**cct3 Thermosome subunit 3 in Haloferax volcanii [Q9HHA2]**

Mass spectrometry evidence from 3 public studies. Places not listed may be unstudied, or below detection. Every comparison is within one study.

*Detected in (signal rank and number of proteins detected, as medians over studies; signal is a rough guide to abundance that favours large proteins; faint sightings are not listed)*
cultured cells; no. 4 of 2100 (2 studies, 2 to 7)

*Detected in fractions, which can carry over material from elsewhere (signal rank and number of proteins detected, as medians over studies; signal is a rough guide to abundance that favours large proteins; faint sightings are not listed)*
cultured cells, soluble fraction; no. 18 of 2200 (1 study)
cultured cells, membranes; no. 76 of 2200 (1 study)